# DAO D-amino-acid oxidase in Homo sapiens [P14920]

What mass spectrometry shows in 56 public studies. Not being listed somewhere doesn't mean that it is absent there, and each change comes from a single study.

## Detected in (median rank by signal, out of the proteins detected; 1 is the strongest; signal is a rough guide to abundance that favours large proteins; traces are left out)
Purkinje cells — no. 420 of 3400 (1 study)
cerebellum — no. 630 of 3700 (5 studies, 490 to 1400)
primary hepatocytes — no. 760 of 4900 (3 studies, 700 to 770)
hepatocytes — no. 650 of 3500 (7 studies, 550 to 1000)
medulla oblongata — no. 660 of 2900 (1 study)
liver — no. 860 of 4700 (19 studies, middle half 720 to 1100)
kidney tubules — no. 920 of 5000 (1 study)
brainstem — no. 850 of 4000 (1 study)
hepatocyte spheroids — no. 890 of 3200 (3 studies, 750 to 1100)
kidney — no. 1000 of 3000 (9 studies, middle half 810 to 1200)
tubulointerstitium — no. 700 of 1300 (1 study)
cerebellar cortex — no. 780 of 1500 (1 study)
kidney cortex — no. 1600 of 4600 (2 studies, 1100 to 2100)
kidney tubulointerstitium — no. 2300 of 6800 (1 study)
metastatic pancreatic ductal adenocarcinoma tumor — no. 3100 of 7000 (1 study)
liver spheroids — no. 2900 of 5900 (1 study)
substantia nigra — no. 3000 of 5000 (2 studies, 2700 to 3300)

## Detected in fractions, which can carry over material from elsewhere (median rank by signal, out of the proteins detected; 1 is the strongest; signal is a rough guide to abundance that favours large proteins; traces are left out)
liver, low-speed pellet — no. 530 of 3600 (1 study)
spinal cord, synaptoneurosomes — no. 1000 of 5500 (1 study)

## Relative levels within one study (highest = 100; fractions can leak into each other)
hepatocytes 100, Kupffer cells 5

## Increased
cerebral amyloid angiopathy vs non-demented controls (Braak 0-3) [frontal cortex tissue homogenates from human donors]: 2.3x (n=5)

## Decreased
chromophobe renal cell carcinoma tumour vs adjacent healthy kidney tissue [adjacent non-tumour kidney tissue from patients with chromophobe renal cell carcinoma]: quantified only in healthy kidney (n=10)
hepatocellular carcinoma tumor vs adjacent non-tumor tissue [liver tissue from patients with hepatocellular carcinoma]: 5.1x (n=124)
hepatocellular carcinoma tumor vs matched adjacent non-tumor tissue [liver tissue of hepatocellular carcinoma patients]: 3.2x (n=8)
lymphocyte-rich hepatocellular carcinoma vs adjacent normal tissue [formalin-fixed paraffin-embedded liver tissue from patients with hepatocellular carcinoma]: 2.8x (n=13)
hepatocellular carcinoma tumor vs adjacent non-tumorous liver [immune cell-depleted cell pellets (tumor, hepatocyte and stromal cells) from liver tissue of patients with hepatocellular carcinoma]: 2.1x (n=29)
severe alcohol-related hepatitis vs healthy liver [RIPA-soluble protein fraction of human liver tissue]: 3.3x (n=11)
alcohol-related cirrhosis vs healthy liver [RIPA-soluble protein fraction of human liver tissue]: 1.7x (n=11)
severe alcohol-related hepatitis vs alcohol-related cirrhosis [RIPA-soluble protein fraction of human liver tissue]: 1.9x (n=12)

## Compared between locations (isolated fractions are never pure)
hepatic stellate cells vs hepatocytes [Homo sapiens]: quantified only in Hepatocytes (n=3)
liver sinusoidal endothelial cells vs hepatocytes [Homo sapiens]: quantified only in Hepatocytes (n=3)